Thioredoxin-related transmembrane protein 2 homolog (C35D10.10) in Caenorhabditis elegans

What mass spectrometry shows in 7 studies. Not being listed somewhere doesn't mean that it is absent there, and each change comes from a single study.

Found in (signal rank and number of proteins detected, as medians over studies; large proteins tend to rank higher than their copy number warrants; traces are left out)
L4 larva — no. 2200 of 6000 (1 study)
whole body — no. 2600 of 5200 (5 studies, 1800 to 3500)
young adult — no. 3000 of 4900 (1 study)
whole organism — no. 3400 of 5300 (1 study)

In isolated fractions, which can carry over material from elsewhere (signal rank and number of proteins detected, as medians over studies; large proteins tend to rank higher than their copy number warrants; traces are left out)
L4 larva, mitochondria — no. 820 of 5900 (1 study)

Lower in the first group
whole adult C. elegans worms | day 5 vs day 1 of adulthood, wild type | 4.7-fold (n=4)
whole adult C. elegans worms | day 15 vs day 1 of adulthood, wild type | 2.6-fold (n=4)